Flavobacterium johnsoniae Small ribosomal subunit protein uS8 (rpsH) [A5FN07]

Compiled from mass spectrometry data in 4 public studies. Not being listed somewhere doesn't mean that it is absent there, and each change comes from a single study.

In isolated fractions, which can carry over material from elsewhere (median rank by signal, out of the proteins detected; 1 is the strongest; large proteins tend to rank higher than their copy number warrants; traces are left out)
• cultured cells, 70S ribosomes: #10 of 81 (1 study)
• cultured cells, membranes: #240 of 1700 (2 studies, 10 to 460)
• cultured cells, culture medium: #300 of 1200 (1 study)
• cultured cells, outer membrane: #380 of 1800 (1 study)
• cultured cells, soluble fraction: #520 of 2400 (1 study)